PF3D7_1240100 – Early transcribed membrane protein 12, Plasmodium falciparum [Q8I522]

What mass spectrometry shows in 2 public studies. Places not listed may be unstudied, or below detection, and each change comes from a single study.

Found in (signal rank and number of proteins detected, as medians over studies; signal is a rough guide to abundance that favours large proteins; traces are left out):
- gametocytes	no. 1100 of 4300 (1 study)
- asexual blood stage (Plasmodium falciparum with Homo sapiens)	no. 1400 of 5900 (1 study)
- cultured cells	no. 1300 of 4100 (1 study)

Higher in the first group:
- DPL deletion vs wild type, day 9 [Plasmodium falciparum IGP2 gametocytes in cultured human red blood cells]: 1.7× (n=4)
- DPL deletion vs wild type, day 12 [Plasmodium falciparum IGP2 gametocytes in cultured human red blood cells]: 2.2× (n=4)